Title: Arabidopsis thaliana FLS3, Flavonol synthase 3

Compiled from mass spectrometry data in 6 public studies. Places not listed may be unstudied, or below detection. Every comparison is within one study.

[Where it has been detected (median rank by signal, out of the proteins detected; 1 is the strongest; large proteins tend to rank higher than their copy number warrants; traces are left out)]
seedling; no. 3700 of 5400 (2 studies, 3300 to 4100)
root; no. 4700 of 7600 (3 studies, 2900 to 5400)

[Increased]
Arabidopsis thaliana Col-0 plants; nitrogen starvation vs control with nitrogen: 1.8x (n=4)
Arabidopsis thaliana plants; nitrogen starvation vs control with nitrogen, in atg5 knockout: 3.8x (n=4)
Arabidopsis thaliana plants; nitrogen starvation vs control with nitrogen, in atg7 knockout: 6.2x (n=4)
Arabidopsis thaliana plants; nitrogen starvation vs control with nitrogen, in atg8 nine-gene mutant: 4.1x (n=4)